== Human THP-1 macrophages 4 h after infection with modified vaccinia Ankara, compared with mock infection (1 to 181 of 363) ==

THP-1 monocytic cells were differentiated into macrophages with PMA and then either infected with modified vaccinia Ankara (MVA) at high multiplicity or mock-infected, with both harvested at 4 h. MVA is the attenuated vaccinia strain used as the mpox vaccine, and in human cells it expresses viral genes but does not produce new infectious virus.

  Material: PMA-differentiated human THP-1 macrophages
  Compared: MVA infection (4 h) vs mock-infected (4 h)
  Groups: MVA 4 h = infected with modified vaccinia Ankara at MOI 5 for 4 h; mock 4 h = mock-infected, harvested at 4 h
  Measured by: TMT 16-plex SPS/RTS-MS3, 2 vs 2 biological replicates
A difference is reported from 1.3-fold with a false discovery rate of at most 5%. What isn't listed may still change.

Of 7236 proteins compared, 165 were higher and 198 lower in “MVA 4 h” than in “mock 4 h”.

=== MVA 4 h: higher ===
gene	description	fold_change	consistent_replicates
MVA185	Putative 39.6k protein	1000x	2/2
MVA058	Putative 14.9k protein	310x	2/2
MVA174	Ankyrin-like	250x	2/2
MVA142	Putative 14.4k protein	210x	2/2
OPG084	RNA helicase NPH-II	180x	2/2
MVA074	Putative 49.8k protein	170x	2/2
OPG080	Ribonucleoside-diphosphate reductase large subunit	170x	2/2
MVA189	Putative 21.7k protein	160x	2/2
OPG066	DNA-directed RNA polymerase 30 kDa polypeptide	160x	2/2
OPG056	Protein OPG056	140x	2/2
OPG187	B1 kinase	130x	2/2
MVA148	Putative 29.8k protein	130x	2/2
MVA113	Putative 8.9k protein	120x	2/2
ACAM3000_MVA_176	Soluble interferon-gamma receptor-like	110x	2/2
MVA037	IActA-like proline repeat-containing protein	110x	2/2
OPG044	Protein K7	110x	2/2
ACAM3000_MVA_052	Protein E5	110x	2/2
MVA115	39kDa core protein	100x	2/2
ACAM3000_MVA_187	IFN-alpha/beta-receptor-like secreted glycoprotein	100x	2/2
MVA006L	Protein C10	99x	2/2
MVA152	C-type lectin-like type-II membrane protein	96x	2/2
OPG047	Immune evasion protein OPG047	95x	2/2
OPG102	Cap-specific mRNA (nucleoside-2'-O-)-methyltransferase	92x	2/2
OPG071	DNA polymerase	91x	2/2
OPG113	mRNA-capping enzyme catalytic subunit	91x	2/2
ACAM3000_MVA_059	CPXV078 protein	90x	2/2
TMK	Thymidylate kinase	87x	2/2
OPG198	Pseudokinase OPG198	87x	2/2
RPO132	DNA-directed RNA polymerase 133 kDa polypeptide	86x	2/2
MVA046	Protein F16	83x	2/2
MVA021	Alpha-amanitin sensitive protein	82x	2/2
OPG054	Serine/threonine-protein kinase 2	82x	2/2
VITF3L	Intermediate transcription factor 3 large subunit	79x	2/2
OPG112	Late protein OPG112	79x	2/2
MVA019	Putative 18.2k protein	74x	2/2
MVA036	Protein F7	72x	2/2
MVA129R	Transcript termination protein A18	71x	2/2
MVA132R	DNA polymerase processivity factor component A20	69x	2/2
MVA156	Putative 8.8k protein	67x	2/2
OPG027	Interferon antagonist OPG027	67x	2/2
OPG185	Protein OPG185	64x	2/2
OPG180	DNA ligase	64x	2/2
OPG119	DNA-directed RNA polymerase 18 kDa subunit	61x	2/2
MVA106	25k mutT-like protein	61x	2/2
MVA128	23k IMV membrane protein	60x	2/2
OPG155	Envelope protein OPG155	60x	2/2
OPG105	DNA-directed RNA polymerase 147 kDa polypeptide	60x	2/2
MVA024L	IFN resistence, eIF-2a homolog	59x	2/2
OPG090	DNA-directed RNA polymerase 7 kDa subunit	58x	2/2
MVA102	Primase D5	54x	2/2
OPG085	Metalloendopeptidase OPG085	54x	2/2
MVA008	Interleukin-18-binding protein	51x	2/2
ACAM3000_MVA_033	Pox_I6 domain-containing protein	51x	2/2
MVA049	Putative 85.9k protein	50x	2/2
OPG101	Thymidine kinase	48x	2/2
MVA047	11k DNA binding phosphoprotein	47x	2/2
MVA159	Putative 27.6k protein	46x	2/2
RAP94	RNA polymerase-associated transcription-specificity factor RAP94	45x	2/2
MVA068	Topoisomerase II	45x	2/2
MVA055	Membrane protein	41x	2/2
MVA095	Late gene transcription factor VLTF-4	41x	2/2
OPG133	Early transcription factor 82 kDa subunit	40x	2/2
MVA154R	Profilin	39x	2/2
OPG174	3 beta-hydroxysteroid dehydrogenase/Delta 5-->4-isomerase	39x	2/2
MVA045	Protein F15	38x	2/2
OPG131	DNA-directed RNA polymerase 19 kDa subunit	38x	2/2
OPG048	Ribonucleoside-diphosphate reductase small chain	37x	2/2
MVA144	EEV glycoprotein	36x	2/2
OPG077	Telomere-binding protein OPG077	36x	2/2
MVA109L	mRNA-capping enzyme regulatory subunit	36x	2/2
ACAM3000_MVA_121	Major core protein 4a precursor	35x	2/2
MVA131L	Virion membrane protein A21	35x	2/2
MVA053	Expressed protein with predicted Mr of 66,700	32x	2/2
MVA186R	Ankyrin repeat protein B18	31x	2/2
MVA050	Double-stranded RNA binding protein	31x	2/2
OPG046	Deoxyuridine 5'-triphosphate nucleotidohydrolase	31x	2/2
MVA127L	Virion membrane protein A16	30x	2/2
ACAM3000_MVA_082	Protein OPG097	30x	2/2
MVA067	Putative 43.5k protein	29x	2/2
MVA083	25 kDa major core protein	29x	2/2
MVA088	DNA-directed RNA polymerase subunit	29x	2/2
MVA020	Fragment of 14k virulence factor	28x	2/2
ACAM3000_MVA_085	Virion protein	27x	2/2
RPO35	DNA-directed RNA polymerase 35 kDa subunit	27x	2/2
OPG190	Protein OPG190	27x	2/2
MVA077L	Assembly protein G7	27x	2/2
OPG099	Entry-fusion complex associated protein OPG095	26x	2/2
OPG146	Protein OPG146	26x	2/2
OPG118	Early transcription factor 70 kDa subunit	26x	2/2
OPG127	Viral late gene transcription factor 3	26x	2/2
MVA093	IMV heparin binding surface protein	25x	2/2

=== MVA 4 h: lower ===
gene	fold_change	consistent_replicates
DUSP6	10x	2/2
NFKBIE	7.6x	2/2
BCL6	7x	2/2
SPP1	6.2x	2/2
CDKN1A	6.1x	2/2
MCL1	5.8x	2/2
DENND4C	5.8x	2/2
SEMA7A	5.1x	2/2
CPE	4.8x	2/2
DUSP5	4.8x	2/2
MMP1	4.8x	2/2
ABHD2	4.7x	2/2
CCND1	4.7x	2/2
TIMP1	4.6x	2/2
HES1	4.4x	2/2
ADAMTS8	4.3x	2/2
LAPTM5	4.1x	2/2
TXNIP	4x	2/2
ZFAND5	3.9x	2/2
TOB2	3.9x	2/2
FBXO22	3.4x	2/2
CST3	3.3x	2/2
APLP2	3.3x	2/2
ITM2B	3.3x	2/2
IFITM10	3.3x	2/2
IFFO1	3.3x	2/2
XAGE1A	3.2x	2/2
CYP1B1	3.2x	2/2
IL6R	3.2x	2/2
EXO5	3.1x	2/2
PJA2	3.1x	2/2
CSF1R	3.1x	2/2
MMP9	3x	2/2
GLG1	3x	2/2
MAFB	3x	2/2
SPINT1	3x	2/2
NRG1	2.9x	2/2
QSOX1	2.9x	2/2
JAG1	2.9x	2/2
HAVCR2	2.9x	2/2
RGS1	2.8x	2/2
TRPC4AP	2.8x	2/2
UBE2S	2.8x	2/2
MMADHC	2.7x	2/2
PAM	2.7x	2/2
GPC3	2.7x	2/2
CXXC5	2.6x	2/2
RTL8C	2.6x	2/2
PRDM1	2.6x	2/2
TOGARAM1	2.6x	2/2
MID1IP1	2.5x	2/2
COL6A2	2.5x	2/2
LTBP2	2.4x	2/2
NRIP3	2.4x	2/2
PCDHGC3	2.3x	2/2
CD4	2.3x	2/2
ZFP36	2.3x	2/2
SREBF2	2.3x	2/2
SMTN	2.3x	2/2
C1orf43	2.2x	2/2
CHI3L1	2.2x	2/2
C14orf119	2.2x	2/2
FEM1B	2.2x	2/2
SEZ6L2	2.2x	2/2
GPC1	2.2x	2/2
RBM18	2.2x	2/2
DOT1L	2.2x	2/2
DENND6A	2.2x	2/2
KLF3	2.1x	2/2
ETS1	2.1x	2/2
CEBPD	2.1x	2/2
CALCOCO2	2.1x	2/2
TRIM8	2.1x	2/2
PHLDA2	2.1x	2/2
REST	2.1x	2/2
EID1	2x	2/2
CCL3L1	2x	2/2
BCOR	2x	2/2
TNIP1	2x	2/2
DNAJC15	2x	2/2
TGOLN2	1.9x	2/2
ALAS1	1.9x	2/2
CHST15	1.9x	2/2
BIN3	1.9x	2/2
PIAS4	1.9x	2/2
DERPC	1.9x	2/2
CLEC11A	1.9x	2/2
C1orf198	1.9x	2/2
SRGN	1.9x	2/2
LRP10	1.8x	2/2

Viral early proteins rise from undetectable levels, including the RNA helicase NPH-II, the ribonucleotide reductase large subunit, DNA polymerase and the mRNA capping enzyme. Among host proteins, short-lived signalling and survival regulators fall, such as DUSP6, DUSP5, NF-kappa-B inhibitor epsilon, BCL6, p21 (CDKN1A), cyclin D1 and the anti-apoptotic protein MCL1. This pattern fits a general shutoff of host protein synthesis by the virus.